== Chlorocebus sabaeus Tropomyosin 1 (TPM1) ==

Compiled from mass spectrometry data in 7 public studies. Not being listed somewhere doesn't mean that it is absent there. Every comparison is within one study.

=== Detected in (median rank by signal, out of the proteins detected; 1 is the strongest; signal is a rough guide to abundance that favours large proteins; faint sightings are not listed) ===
• COS-7 cells [rank 80 of 7900 (1 study)]
• Vero E6 cells [rank 170 of 5100 (2 studies, 39 to 300)]
• Vero E6 cells (Chlorocebus sabaeus with Severe acute respiratory syndrome coronavirus 2) [rank 220 of 2900 (6 studies, 34 to 700)]